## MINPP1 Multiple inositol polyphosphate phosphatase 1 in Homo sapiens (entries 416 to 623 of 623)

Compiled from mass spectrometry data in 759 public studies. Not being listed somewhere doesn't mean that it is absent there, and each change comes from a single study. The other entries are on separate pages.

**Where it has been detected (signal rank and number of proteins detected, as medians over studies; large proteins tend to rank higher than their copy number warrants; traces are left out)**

- skin organoid epidermis | no. 4500 of 7100 (1 study)
- QBI-293 cells | no. 4500 of 7000 (1 study)
- OECM-1 cells | no. 4400 of 6700 (1 study)
- jejunal enterocytes | no. 4300 of 6200 (1 study)
- NALM-6 cells | no. 4900 of 8100 (1 study)
- midbrain organoids | no. 4400 of 6300 (1 study)
- liver metastasis | no. 4600 of 7000 (1 study)
- KCNR cells | no. 5200 of 8700 (1 study)
- MEL202 R625G-DEG cells | no. 5000 of 7900 (1 study)
- iPSC-derived retinal pigment epithelium | no. 5000 of 7600 (1 study)
- WM239A cells | no. 4800 of 7200 (1 study)
- melanoma cells | no. 5000 of 7400 (1 study)
- mobilized peripheral blood CD34+ cells | no. 5400 of 8300 (1 study)
- SNU-C5 cells | no. 5300 of 8000 (1 study)
- SNU-C5 cells (Homo sapiens with Escherichia coli) | no. 5700 of 9100 (1 study)
- OCI-Ly1 cells | no. 5300 of 7900 (1 study)
- leukemic stem/progenitor cells | no. 5500 of 7800 (1 study)
- Merkel cell carcinoma xenograft tumor (Homo sapiens with Mus musculus) | no. 6400 of 11000 (1 study)
- head and neck squamous cell carcinoma tumor | no. 6000 of 9200 (1 study)

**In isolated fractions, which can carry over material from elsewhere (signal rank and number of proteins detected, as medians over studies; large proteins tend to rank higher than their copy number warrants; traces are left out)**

- colorectal cancer organoids, culture medium | no. 70 of 3700 (1 study)
- NB-19 cells, culture medium | no. 51 of 750 (1 study)
- HEK293T cells, culture medium | no. 82 of 1600 (1 study)
- Kelly cells, culture medium | no. 63 of 690 (1 study)
- H1975 cells, culture medium | no. 83 of 640 (1 study)
- HEK293 cells, culture medium | no. 120 of 1300 (1 study)
- WI-26 fibroblasts, culture medium | no. 200 of 2000 (1 study)
- blood serum, depleted of abundant proteins | no. 170 of 900 (2 studies, 140 to 200)
- HCC4006 cells, culture medium | no. 170 of 850 (1 study)
- MIA PaCa-2 cells, culture medium | no. 200 of 1100 (1 study)
- HCC4011 cells, culture medium | no. 180 of 850 (1 study)
- HEK293T cells, REEP5-positive ER membrane vesicles | no. 380 of 3700 (1 study)
- RKO cells, culture medium | no. 340 of 2200 (1 study)
- cerebrospinal fluid, extracellular vesicles | no. 260 of 1300 (1 study)
- blood plasma, depleted of abundant proteins | no. 230 of 1000 (7 studies, 130 to 530)
- PANC-1 cells, culture medium | no. 300 of 1600 (3 studies, 190 to 750)
- urine, extracellular vesicles | no. 360 of 2200 (4 studies, 4 to 790)
- cerebrospinal fluid, bead-enriched fraction | no. 240 of 880 (1 study)
- SUIT-2 cells, culture medium | no. 360 of 1900 (1 study)
- HBEC34-KT cells, culture medium | no. 620 of 5000 (1 study)
- A431 cells, culture medium | no. 300 of 1100 (1 study)
- LS1034 cells, culture medium | no. 700 of 5700 (1 study)
- dental pulp stem cells, culture medium | no. 460 of 2300 (1 study)
- fibroblasts, culture medium | no. 410 of 1700 (1 study)
- HEK293T cells, SEC61b-positive ER membrane vesicles | no. 410 of 1700 (1 study)
- brain microvascular endothelial cells, extracellular vesicles | no. 540 of 2900 (1 study)
- HS-5 cells, culture medium | no. 470 of 1900 (1 study)
- K562 cells, mitochondria soluble fraction | no. 520 of 2200 (1 study)
- HCT116 cells, culture medium | no. 550 of 2500 (1 study)
- pancreatic ductal adenocarcinoma cells, secretome | no. 640 of 3100 (1 study)
- aorta, heparin cation exchange peak | no. 500 of 1900 (1 study)
- SW480 cells, culture medium | no. 820 of 5100 (1 study)
- Caco-2 cells, culture medium | no. 560 of 2200 (1 study)
- Man-13 embryonic stem cells, culture medium | no. 610 of 2300 (1 study)
- iPSC-derived astrocytes, culture medium | no. 710 of 3100 (1 study)
- mesenchymal stromal cells, extracellular vesicles | no. 600 of 2200 (1 study)
- DOK cells, migrasomes | no. 620 of 2300 (1 study)
- LoVo cells, culture medium | no. 600 of 2100 (1 study)
- stem cells from human exfoliated deciduous teeth, culture medium | no. 600 of 2100 (1 study)
- MDA-MB-231 cells, culture medium | no. 740 of 2800 (2 studies, 700 to 780)
- HEK293F cells, cytoplasm | no. 1100 of 5700 (1 study)
- HNSCC cell lines, culture medium | no. 850 of 3000 (1 study)
- IMR-90 cells, soluble fraction | no. 1400 of 7100 (1 study)
- nasal epithelial cells, mucus | no. 1000 of 4000 (1 study)
- engineered vascular tissue, soluble extract | no. 1500 of 8100 (1 study)
- bronchial epithelial cells, mucus | no. 1100 of 4000 (1 study)
- colorectal cancer cell lines, culture medium | no. 1100 of 4100 (1 study)
- fibroblasts, organelles | no. 1500 of 6700 (1 study)
- neuroblastoma xenograft, plasma membrane | no. 1200 of 4500 (1 study)
- fibroblasts, organelles (Homo sapiens with Murine respirovirus) | no. 1500 of 6700 (1 study)
- NB-EBC1 cells, plasma membrane | no. 1400 of 5000 (1 study)
- A549 cells, early endosomes (Homo sapiens with Influenza A virus) | no. 1800 of 7400 (1 study)
- glioblastoma cells, mitochondria-associated membranes | no. 1900 of 7500 (1 study)
- fibroblasts, nucleus (Homo sapiens with Murine respirovirus) | no. 1900 of 6600 (1 study)
- fibroblasts, nucleus | no. 1900 of 6600 (1 study)

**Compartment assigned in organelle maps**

- endoplasmic reticulum | U2OS cells, Flp-In 293 cells, MRC-5 cells, fibroblasts, HFFF2 cells, liver, HEK293 cells, SGBS adipocytes, iNeurons, CFBE41o- cells, A549 cells

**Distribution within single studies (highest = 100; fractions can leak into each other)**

- HCC1569 cells 100, BT-549 cells 82, LCC2 cells 67, HCC70 cells 64, down to HCC1937 cells 32
- MDA-MB-231 cells 100, BT-549 cells 88, MDA-MB-453 cells 86, MDA-MB-468 cells 85, down to HCC1937 cells 28
- foreskin fibroblasts 100, induced pluripotent stem cells 67, embryoid bodies 57
- induced pluripotent stem cells 100, RKO cells 61, HT-29 cells 57
- UT-7 cells 100, SET-2 cells 39, MM6 cells 24, HEL92.1.7 cells 19, down to ML-2 cells 2
- RPMI-7951 cells 100, G-361 cells 98, A375 cells 90, SK-MEL-3 cells 75, down to SK-MEL-1 cells 40
- PEER cells 100, A3 cells 89, MOLT-14 cells 82, MOLT-17 cells 79, down to REH cells 15
- TT cells 100, KYSE-270 cells 64, COR-L24 cells 59, SU.86.86 cells 35
- HepG2 cells 100, SNU-182 cells 55, Huh7 cells 46, PH5CH hepatocytes 45, down to HuH-1 cells 21
- SK-MEL-2 cells 100, K562 cells 89, NCI-H2030 cells 88, A431 cells 80, down to Jurkat cells 30
- PANC-1 cells 100, AsPC-1 cells 92, MIA PaCa-2 cells 85, HPAC cells 71, down to SW1990 cells 36
- HepG2 cells 100, SNU-182 cells 55, Huh7 cells 46, PH5CH cells 45, down to HuH-1 cells 21
- NCI-H1437 cells culture medium 100, NCI-H1975 cells culture medium 69, NCI-H23 cells culture medium 32
- fractions of neural stem cells: cytosol 100, whole 91, nucleus 24
- MOLM-16 cells 100, K562 cells 34, NOMO-1 cells 27
- fractions of HEK293T cells: REEP5-positive ER membrane vesicles 100, microsomes 13, whole 7
- fractions of HEK293T cells: SEC61b-positive ER membrane vesicles 100, microsomes 20, whole 13
- fractions of MDA-MB-231 cells: motile vesicles 100, blebbisomes 51, large extracellular vesicles 45, small extracellular vesicles 16

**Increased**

- 6 Gy irradiation (48 h) vs untreated, in PBRM1 knockout cells — human 1BR3-hTERT immortalized fibroblasts — 1.3x (n=2)
- NS1 G184R vs NS1 G184 virus (F103/M106 background) — human A549 cells — 1.6x (n=6)
- adrenocortical tumour vs normal adrenal tissue — adrenal gland tissue from children — 2x (n=32)
- EBV infection (2 days) vs uninfected — primary B cells isolated from human peripheral blood and cultured — 1.6x (n=3)
- EBV infection (4 days) vs uninfected — primary B cells isolated from human peripheral blood and cultured — 2.6x (n=3)
- EBV infection (7 days) vs uninfected — primary B cells isolated from human peripheral blood and cultured — 3.1x (n=3)
- EBV infection (14 days) vs uninfected — primary B cells isolated from human peripheral blood and cultured — 3.5x (n=3)
- EBV infection (28 days) vs uninfected — primary B cells isolated from human peripheral blood and cultured — 3.7x (n=3)
- bone marrow (immature) reticulocytes vs circulating reticulocytes — human bone marrow reticulocytes vs human circulating reticulocytes isolated from peripheral blood — 2.4x (n=4)
- Torin plus ATR inhibitor vs Torin alone — cultured human cells (FamC set) — 1.3x (n=4)
- doxycycline-induced EWSR1-ERG knockdown vs untreated — human EW-3 Ewing sarcoma cells with doxycycline-inducible EWSR1-ERG shRNA — 7.1x (n=3)
- 5 µM FRB44 vs untreated — patient-derived GNS166 glioma stem cells cultured as adherent neural stem cell cultures — 1.6x (n=4)
- 5 µM FRB56 vs untreated — patient-derived GNS166 glioma stem cells cultured as adherent neural stem cell cultures — 1.6x (n=4)
- IFNα2a vs untreated, in USP18 knockout — human HAP1 cells — 1.5x (n=3)
- chronic heat stress 39 °C for 4 days vs 37 °C, wild type — human HEK293T cells — 1.7x (n=3)
- day 11 vs day 7 of culture — human hematopoietic stem cells cultured ex vivo — 2.4x (n=4)
- PNPLA3-I148M vs wild-type PNPLA3, both treated with oleic acid for 16 h — human Hep3B hepatoma cells with endogenous PNPLA3 (HiBiT-tagged) — 1.3x (n=8)
- replicative senescent vs proliferative — NP-40-insoluble fraction of human IMR90 lung fibroblasts — 1.8x (n=4)
- replicative senescent vs proliferative, both ATP-supplemented — NP-40-insoluble fraction of human IMR90 lung fibroblasts — 1.8x (n=4)
- day 1 vs day 0 of neuronal differentiation — H9 human embryonic stem cells differentiating into induced neurons by NGN2 induction — 1.4x (n=2)
- day 2 vs day 0 of neuronal differentiation — H9 human embryonic stem cells differentiating into induced neurons by NGN2 induction — 1.5x (n=2)
- day 4 vs day 0 of neuronal differentiation — H9 human embryonic stem cells differentiating into induced neurons by NGN2 induction — 1.5x (n=2)
- day 6 vs day 0 of neuronal differentiation — H9 human embryonic stem cells differentiating into induced neurons by NGN2 induction — 2x (n=2); this study has 4 more such comparisons
- ATG12 knockout vs wild type — human H9 embryonic stem cell-derived induced neurons at day 20 of differentiation — 1.5x (n=4)
- lesional vs non-lesional skin of psoriasis patients — laser-microdissected inner epidermis (excluding stratum corneum) of human skin biopsies — 2x (n=8)
- lesional psoriasis skin vs healthy control skin — laser-microdissected inner epidermis (excluding stratum corneum) of human skin biopsies — 1.8x (n=8)
- day 5 vs day 0 of doxycycline-induced NGN3 differentiation — human NGN3-inducible iPSC-derived neurons (NGN3m line) differentiated in culture — 1.6x (n=3)
- day 4 of differentiation vs day 0 iPSCs — human Ff-I01 iPSCs differentiated into hepatocyte-like cells in 2D culture — 1.7x (n=2)
- day 7 of differentiation vs day 0 iPSCs — human Ff-I01 iPSCs differentiated into hepatocyte-like cells in 2D culture — 1.9x (n=3)
- day 9 of differentiation vs day 0 iPSCs — human Ff-I01 iPSCs differentiated into hepatocyte-like cells in 2D culture — 1.9x (n=3)
- day 11 of differentiation vs day 0 iPSCs — human Ff-I01 iPSCs differentiated into hepatocyte-like cells in 2D culture — 1.7x (n=3); this study has 2 more such comparisons
- chronic BRAF-inhibitor resistant vs parental, both DMSO-treated — human K029A melanoma cells — 2.6x (n=3)
- 10 nM R1881 vs ethanol vehicle — human LNCaP cells grown in charcoal-stripped serum medium — 1.6x (n=3)
- day 15 of differentiation vs day 0, wild type — human LUHMES cells differentiated towards neurons in culture — 1.9x (n=3)
- TGF-β1 (10 days) vs untreated — human MCF10A cells — 2.1x (n=2)
- palbociclib (7 days) vs DMSO, serum-free medium for the last 24 h — human MDA-MB-231 breast cancer cells — 1.3x (n=3)
- radioresistant vs parental (radiosensitive) — human MDA-MB-231 triple-negative breast cancer cells — 2x (n=3)
- doxycycline-induced CDS2 knockout vs DMSO vehicle — human OMM2.5 uveal melanoma cells expressing Cas9 with a doxycycline-inducible CDS2 sgRNA — 1.3x (n=3)
- miR-143 mimic vs scrambled control miRNA — primary human retinal endothelial cells — 3.7x (n=4)
- 48 h after enzymatic dissociation vs undissociated monolayer — human induced pluripotent stem cell-derived retinal pigment epithelium monolayers — 1.3x (n=3)
- retinoic acid in 10% FBS for 6 days vs undifferentiated — human SH-SY5Y neuroblastoma cells — 1.7x (n=3)
- retinoic acid in 3% FBS for 6 days vs undifferentiated — human SH-SY5Y neuroblastoma cells — 1.6x (n=3)
- FB23-2 (8 µM, 24 h) vs DMSO — patient-derived SU-DIPGXIII diffuse midline glioma cells — 1.9x (n=3)
- 2% DMSO vs N2B27 medium without DMSO — human naive pluripotent stem cells differentiated in 2D culture toward trophectoderm — 2.3x
- reconditioning with whole blood vs decellularized — tissue-engineered human veins — 1.6x (n=15)
- etoposide-resistant WERI-ETOR vs parental WERI-RB1 — human WERI-RB1 retinoblastoma cells — 1.5x (n=5)

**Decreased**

- LPS (24 h) vs untreated — differentiated polarized monolayers of human ARPE-19 cells — 1.5x (n=3)
- osteogenic induction for 14 days vs growth medium (day 0), control shRNA cells — human ASC/TERT1 adipose-derived mesenchymal stem cells carrying a control shRNA vector — 1.7x (n=3)
- 3 months postpartum vs third trimester of pregnancy — serum from mothers in a mother-infant cohort — 2x (n=22)
- SARS-CoV infection vs mock, both vehicle-treated — primary normal human bronchial epithelial cells (NHBE) grown in culture — 1.5x (n=6)
- 3D culture vs 2D culture — human C3A hepatocellular carcinoma cells — 1.6x (n=3)
- day 120 vs day 0 of differentiation — human cerebral organoids derived from stem cells — 1.5x (n=4)
- cortical organoids (IDMA medium) vs undifferentiated iPSCs — 10-week cortical organoids differentiated from human induced pluripotent stem cells vs human induced pluripotent stem cells (UCLiOO017-A-1 line) — 4.7x (n=3)
- Torin vs DMSO — cultured human cells (FamC set) — 1.4x (n=4)
- Q-VD-OPh vs DMSO vehicle — normal human epidermal keratinocytes cultured from neonatal foreskin — 2.2x (n=3)
- CSC-enriched spheroids in serum-free 3D culture vs adherent parental cells in serum-containing medium — human HCT116 colorectal cancer cells — 3.1x (n=3)
- hypoxia (1% O2, 1 week) vs normoxia (21% O2) — human HEK293 wild-type cells — 2.3x (n=3)
- doxycycline-induced SPG7 E409Q vs uninduced (DMSO) — human HEK cells with inducible His-tagged SPG7 — 1.5x (n=5)
- 15 µM BI8626 (24 h) vs DMSO vehicle — human HEK293T cells — 1.7x (n=4)
- Zika virus infection vs mock, in empty-vector control cells — human Huh7.5 hepatoma cells transduced with lentivirus — 2.2x (n=4)
- dengue virus 2 infection vs mock, in empty-vector control cells — human Huh7.5 hepatoma cells transduced with lentivirus — 2.1x (n=5)
- induced hepatocytes vs iPSCs, both control — induced hepatocytes differentiated from human iPSCs in culture vs human induced pluripotent stem cells — 3.4x (n=5)
- basal-out suspension culture vs Matrigel culture, both in differentiation medium for 6 days — human jejunal enteroids derived from adult stem cells — 3.1x (n=4)
- CDS2 knockout vs control sgRNA — human K562 leukemia cells — 1.9x (n=4)
- differentiation day 1 (24 h) vs proliferating myoblasts (day -1) — immortalized human KM155C25 skeletal muscle satellite cells — 1.4x (n=3)
- differentiation day 2 (48 h) vs proliferating myoblasts (day -1) — immortalized human KM155C25 skeletal muscle satellite cells — 1.4x (n=3)
- differentiation day 3 (72 h) vs proliferating myoblasts (day -1) — immortalized human KM155C25 skeletal muscle satellite cells — 1.5x (n=3)
- differentiation day 4 (96 h) vs proliferating myoblasts (day -1) — immortalized human KM155C25 skeletal muscle satellite cells — 1.6x (n=3)
- co-culture with neural progenitor cells vs spheroids alone — human MCF-7 breast cancer cells FACS-sorted from 3D spheroids — 1.6x (n=4)
- tamoxifen-resistant (TAMR) vs parental, both serum-starved and unstimulated — human MCF7 breast cancer cells — 1.6x (n=3)
- palbociclib (7 days) vs DMSO — serum-free culture medium of human MDA-MB-231 breast cancer cells — 1.4x (n=3)
- day 10 vs day 1 of differentiation, without IGF1 — primary human myotubes differentiated in culture from skeletal muscle myoblasts in serum-free medium — 2.4x (n=4)
- day 120 vs day 40 in hSYN1::dTomato+ neurons — hSYN1::dTomato-positive cells FACS-sorted from telencephalic organoids grown from human H9 dual reporter stem cells — 1.5x (n=3)
- 5 uM brequinar (7 days) vs DMSO — human PaTu-8902 pancreatic cancer cells — 1.4x (n=3)
- β-boswellic acid (50 µM, 48 h) vs untreated — human PC-3 prostate cancer cells — 2.9x (n=3)
- STAU1 knockdown vs control — human RD embryonal rhabdomyosarcoma cells — 3.2x (n=3)
- day 8 vs day 0 of neuronal induction, 2D culture — human ReNcell neural stem cells differentiated into neurons — 1.5x (n=2)
- day 18 vs day 0 of neuronal induction, 2D culture — human ReNcell neural stem cells differentiated into neurons — 1.7x (n=2)
- day 3 vs day 0 of neuronal induction, 3D culture — human ReNcell neural stem cells differentiated into neurons — 1.3x (n=2)
- day 8 vs day 0 of neuronal induction, 3D culture — human ReNcell neural stem cells differentiated into neurons — 1.4x (n=2)
- day 18 vs day 0 of neuronal induction, 3D culture — human ReNcell neural stem cells differentiated into neurons — 1.6x (n=2)
- 10 µM TBBPA vs DMSO (4 days) — in vitro differentiated human SGBS adipocytes — 2.1x (n=4)
- 10 µM TCBPA vs DMSO (4 days) — in vitro differentiated human SGBS adipocytes — 1.6x (n=4)
- 10 µM TBBPA vs DMSO (8 days) — in vitro differentiated human SGBS adipocytes — 3.1x (n=4)
- 10 µM TCBPA vs DMSO (8 days) — in vitro differentiated human SGBS adipocytes — 2x (n=4)
- day 60 vs day 40 — intact dorsal forebrain-enriched telencephalic organoids grown from human H9 embryonic stem cells — 1.3x (n=3)
- 32 °C vs 37 °C in non-silencing control cells — human U-2 OS osteosarcoma cells — 1.5x (n=4)

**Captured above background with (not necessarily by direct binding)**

- AHA-labeled newly synthesized protein enrichment vs methionine-only negative control, both untreated — newly synthesized proteins enriched by click chemistry from culture medium of human A375 melanoma cells — quantified only in AHA control (n=4)
- calnexin-HA pull-down vs untagged-cell pull-down, mock-infected — anti-HA pull-downs of ER-enriched post-mitochondrial fractions from human A549 cells — quantified only in CNX-HA mock (n=6)
- GPER1-APEX2 proximity labelling vs APEX2-NES control — streptavidin pull-downs of biotinylated proteins from human HEK293T cells transiently expressing APEX2 fusion proteins — 13x (n=3)
- GPER1-APEX2 with estradiol vs APEX2-NES control — streptavidin pull-downs of biotinylated proteins from human HEK293T cells transiently expressing APEX2 fusion proteins — 16x (n=3)
- ER-tag anti-HA IP vs control-tag IP — human HEK293T cells expressing EMC3-mScarlet epitope-tag constructs — 48x (n=3)
- 673A-Ald probe pull-down vs DMSO no-probe control — streptavidin pull-downs from human cells with doxycycline-induced NRAS Q61R expression after 14 days of senescence induction — quantified only in 673A-Ald probe (n=4)

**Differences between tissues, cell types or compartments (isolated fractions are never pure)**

- heparin cation exchange peak vs protein extract — guanidine-HCl extracts of thoracic aortic aneurysm tissue from patients — 29x higher (n=4)
- extracellular vesicles vs input CSF — Homo sapiens cerebrospinal fluid — 2.5x higher (n=2, technical repeats)
- supermeres vs extracellular vesicle pellet, 2D culture — conditioned medium of human DiFi colorectal cancer cells — quantified only in Supermere 2D (n=3)
- supermeres vs extracellular vesicle pellet, 3D culture — conditioned medium of human DiFi colorectal cancer cells — 4.6x higher (n=3)
- fibroblasts vs iPSCs — Homo sapiens — 1.5x higher (n=3)
- immortalized HCMEC/D3 cells vs primary HBMVEC — Homo sapiens — 2x lower (n=3)
- microsomes vs cell lysate — human HEK293T cells expressing cleavable epitope-tagged REEP5 — 1.7x higher (n=3)
- microsomes vs cell lysate — human HEK293T cells expressing cleavable epitope-tagged SEC61b — 1.4x higher (n=3)
- HepG2 cells vs PH5CH hepatocytes — Homo sapiens — 2.2x higher (n=3)
- HT-29 cells vs iPSCs — Homo sapiens — 1.7x lower (n=3)
- KURAMOCHI vs OVSAHO cells — Homo sapiens — 3x lower (n=6)
- MoVes vs small EVs — extracellular vesicles from human MDA-MB-231 breast cancer cells — 6.5x higher (n=3)
- nucleus vs whole cell input — human neural stem cells — 3.8x lower (n=4)
- nucleus vs cytosol — human neural stem cells — 4.1x lower (n=4)
- PC3 vs 22RV1 cells, both vehicle controls in full medium — Homo sapiens — 1.6x lower (n=2)
- RKO cells vs iPSCs — Homo sapiens — 1.6x lower (n=3)
- SCC-25 cells vs HSC-6 cells — Homo sapiens — 1.9x higher (n=3)
- whole adipose tissue vs stromal vascular fraction — Homo sapiens — 23x higher (n=7)

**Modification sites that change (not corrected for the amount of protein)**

- K234 acetylation (Q9UNW1): HDAC3 knockout with catalytically inactive HDAC3 vs wild type — human HAP1 cells — 1.7x lower (n=3)
- K354 acetylation (Q9UNW1): MS-275 (3 µM, 24 h) vs untreated — human HAP1 cells — 1.5x higher (n=3)
- K396 acetylation (Q9UNW1): HDAC3 knockout with catalytically inactive HDAC3 vs wild type — human HAP1 cells — 1.7x lower (n=3)
- S482 phosphorylation (Q9UNW1): DYRK1A(WT)-SFB overexpression vs parental — human RPE-1 retinal pigment epithelial cells — 1.6x lower (n=4)